Sus scrofa FAM111B (Family with sequence similarity 111 member B) [F1RMF9]

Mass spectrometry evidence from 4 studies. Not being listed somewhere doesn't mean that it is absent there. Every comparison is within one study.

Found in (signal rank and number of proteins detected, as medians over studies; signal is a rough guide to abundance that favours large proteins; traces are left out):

• cecum | rank 1300 of 3500 (1 study)
• anterior pituitary cells | rank 2000 of 6400 (1 study)
• pancreatic ductal organoids | rank 2900 of 8300 (1 study)
• proximal colon | rank 1900 of 3500 (1 study)
• lung | rank 3700 of 6100 (1 study)